Title: NCU00389 Developmentally regulated GTP-binding protein 1, Neurospora crassa [Q7RYS1]

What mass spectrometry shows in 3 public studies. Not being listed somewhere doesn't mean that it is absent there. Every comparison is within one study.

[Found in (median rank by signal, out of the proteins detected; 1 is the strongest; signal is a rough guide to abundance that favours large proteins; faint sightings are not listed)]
- cultured cells; #1100 of 3200 (2 studies)
- mycelium; #1300 of 3600 (1 study)
- conidia; #1500 of 3600 (1 study)